Phosphorylation sites in Saccharomyces cerevisiae after 240 min of Ppz1 overexpression versus wild type

Ppz1 is a fungus-specific serine/threonine protein phosphatase whose overproduction is toxic to budding yeast. A strain with PPZ1 under the galactose-inducible GAL1-10 promoter and its wild-type parent were grown on raffinose and then shifted to galactose. After four hours, phosphopeptides were enriched and compared between the strains. Each site's level was adjusted for the abundance of its parent protein, so the values reflect phosphorylation rather than protein amount.

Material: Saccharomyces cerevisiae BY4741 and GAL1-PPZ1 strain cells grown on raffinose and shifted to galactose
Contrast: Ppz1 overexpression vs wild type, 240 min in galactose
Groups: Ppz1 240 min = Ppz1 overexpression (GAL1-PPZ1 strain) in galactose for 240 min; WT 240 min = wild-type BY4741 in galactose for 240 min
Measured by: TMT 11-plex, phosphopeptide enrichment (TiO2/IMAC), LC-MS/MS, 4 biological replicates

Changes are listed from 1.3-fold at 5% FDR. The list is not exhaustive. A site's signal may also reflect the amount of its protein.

Of 2029 phosphorylation sites tested, 16 were higher and 10 lower in “Ppz1 240 min” than in “WT 240 min”.

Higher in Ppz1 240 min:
TPO2 S102 and/or S105 (Polyamine transporter 2) [P53283]: 20×, 2/2 agree; FUN19 S106 and/or S110 (SWIRM domain-containing protein FUN19) [P28003]: 13×, 2/2 agree; TIF4631 S916 and/or S920 (Eukaryotic initiation factor 4F subunit p150) [P39935]: 8.9×, 3/3 agree; PDR16 S348 and/or T350 (Phosphatidylinositol transfer protein PDR16) [P53860]: 7×, 3/3 agree; BBC1 S638 and/or S640 (Myosin tail region-interacting protein MTI1) [P47068]: 6.5×, 2/2 agree; DED1 S576 (ATP-dependent RNA helicase DED1) [P06634]: 5.3×, 3/3 agree; DED1 S572 (ATP-dependent RNA helicase DED1) [P06634]: 5×, 3/3 agree; TPO3 T50 (Polyamine transporter 3) [Q06451]: 4.5×, 2/2 agree; HPC2 S229 and/or T231 (Histone promoter control protein 2) [Q01448]: 4.4×, 3/3 agree; TPO2 T45 and/or T47 (Polyamine transporter 2) [P53283]: 3.8×, 3/3 agree; TIF4631 S502 (Eukaryotic initiation factor 4F subunit p150) [P39935]: 3.5×, 4/4 agree; FCY21 S43 and/or T46 (Purine-cytosine permease FCY21) [P40039]: 2.9×, 3/3 agree.
SEG1 S758 and/or S761 (Eisosome protein SEG1) [Q04279]: 2.8×, 3/3 agree; SUI3 S112 (Eukaryotic translation initiation factor 2 subunit beta) [P09064]: 2.7×, 4/4 agree; SUI3 T116 (Eukaryotic translation initiation factor 2 subunit beta) [P09064]: 2.5×, 4/4 agree; ABP1 T181 and/or S183 (Actin-binding protein) [P15891]: 2.1×, 4/4 agree.

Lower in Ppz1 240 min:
YGR237C S708 and/or S712 (Uncharacterized protein YGR237C) [P50089]: 9.5×, 2/2 agree; JIP4 S55 (Uncharacterized protein JIP4) [Q03361]: 8.1×, 2/2 agree; RTS1 S263 and/or S264 (Serine/threonine-protein phosphatase 2A 56 kDa regulatory subunit delta isoform) [P38903]: 6.6×, 2/2 agree; RPS6A S233 [YBR181C]: 5×, 4/4 agree; JIP4 S804 and/or S807 (Uncharacterized protein JIP4) [Q03361]: 4.9×, 3/3 agree; JIP4 S48 (Uncharacterized protein JIP4) [Q03361]: 4.8×, 4/4 agree; ZEO1 S85 and/or S89 (Protein ZEO1) [Q08245]: 2.8×, 4/4 agree; SKG3 S694 (Protein SKG3) [Q06315]: 2.6×, 4/4 agree; FMP42 S249 (Protein FMP42) [Q04991]: 2.6×, 4/4 agree; SEG1 S895 and/or S898 (Eisosome protein SEG1) [Q04279]: 2.4×, 4/4 agree.

Lower sites include Rps6A S233, whose TORC1-driven phosphorylation falls as translation stalls, and the PP2A regulatory subunit Rts1. Sites on the spermine transporters Tpo2 and Tpo3 rise strongly, as do sites on translation initiation factors such as eIF4G (TIF4631), Ded1 and eIF2β (SUI3). Some of these changes are probably indirect, because Ppz1 overexpression also alters other kinases and phosphatases and induces a broad stress response.